# Schizosaccharomyces pombe Multicopy suppressor of sporulation protein msa1 (msa1)

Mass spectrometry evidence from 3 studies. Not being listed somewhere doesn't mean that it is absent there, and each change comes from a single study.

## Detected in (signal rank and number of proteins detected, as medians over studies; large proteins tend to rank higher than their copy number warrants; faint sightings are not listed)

  cultured cells  #1900 of 3600 (1 study)

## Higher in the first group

  Schizosaccharomyces pombe whole-cell lysates | phosphate-free medium for 4 h vs before starvation | 2.1x
  Schizosaccharomyces pombe whole-cell lysates | phosphate-free medium for 8 h vs before starvation | 2.7x
  Schizosaccharomyces pombe whole-cell lysates | phosphate-free medium for 12 h vs before starvation | 2.6x
  Schizosaccharomyces pombe whole-cell lysates | phosphate-free medium for 24 h vs before starvation | 2.1x

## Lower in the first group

  fission yeast p41-nmt1:slp1 cells grown in EMM | thiamine (3 h, slp1 repression) vs no thiamine (3 h) | 1.6x (n=4)
  fission yeast p41-nmt1:slp1 cells grown in EMM | thiamine (4 h, slp1 repression) vs 0 h | 1.8x (n=4)
  fission yeast p41-nmt1:slp1 cells grown in EMM | thiamine (5 h, slp1 repression) vs 0 h | 1.6x (n=4)
  fission yeast p41-nmt1:slp1 cells grown in EMM | thiamine (6 h, slp1 repression) vs 0 h | 2.1x (n=4)